# PF3D7_1134900 Uncharacterized protein in Plasmodium falciparum

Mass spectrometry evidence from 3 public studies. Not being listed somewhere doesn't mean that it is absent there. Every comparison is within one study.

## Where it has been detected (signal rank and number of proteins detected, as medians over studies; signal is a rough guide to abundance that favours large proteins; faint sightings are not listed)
  stage V gametocytes — no. 1100 of 2300 (1 study)
  cultured cells (Plasmodium falciparum with Homo sapiens) — no. 1700 of 2500 (1 study)
  cultured cells — no. 2900 of 4200 (1 study)

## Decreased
  GID2 knockout vs wild type [Plasmodium falciparum parasites in cultured human red blood cells, whole cell lysate]: 2x (n=5)
  DPL deletion vs wild type, day 6 [Plasmodium falciparum IGP2 gametocytes in cultured human red blood cells]: 4.8x (n=4)
  DPL deletion vs wild type, day 9 [Plasmodium falciparum IGP2 gametocytes in cultured human red blood cells]: 5.1x (n=4)
  DPL deletion vs wild type, day 12 [Plasmodium falciparum IGP2 gametocytes in cultured human red blood cells]: 5.9x (n=4)